greB (Transcription elongation factor GreB), Pseudomonas aeruginosa

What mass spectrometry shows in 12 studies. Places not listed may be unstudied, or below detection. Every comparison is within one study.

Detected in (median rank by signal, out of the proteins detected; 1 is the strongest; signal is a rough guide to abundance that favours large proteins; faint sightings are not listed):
cultured cells (Pseudomonas aeruginosa with Pseudomonas phage WCHPA-P1): rank 1400 of 3400 (1 study)
cultured cells: rank 1800 of 3100 (10 studies, middle half 1400 to 2000)
cultured cells (Pseudomonas aeruginosa with Pseudomonas phage phiKZ): rank 1800 of 3000 (2 studies, 1300 to 2200)

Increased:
Pseudomonas aeruginosa UCBPP-PA14 cells in MOPS minimal medium | nutrient-replete growth vs 48 h nitrogen starvation | 1.6× (n=4)

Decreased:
Pseudomonas aeruginosa clinical isolate LESB58 grown in cation-adjusted Mueller-Hinton broth | carbenicillin (4 h) vs untreated 4 h control | 2.3× (n=4)